Mus musculus Gbas – Protein NipSnap homolog 2 [IPI00115827]

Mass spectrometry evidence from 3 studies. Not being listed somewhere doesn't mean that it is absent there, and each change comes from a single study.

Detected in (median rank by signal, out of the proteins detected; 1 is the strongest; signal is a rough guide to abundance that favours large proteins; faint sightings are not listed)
  nucleus accumbens  #3600 of 5400 (1 study)
  ML-1 cells  #4100 of 7000 (1 study)

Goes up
  allograft tumors of mouse melanoma cells grown in C57BL/6 mice | Ndufs4 knockout vs non-targeting control | 1.8x (n=4)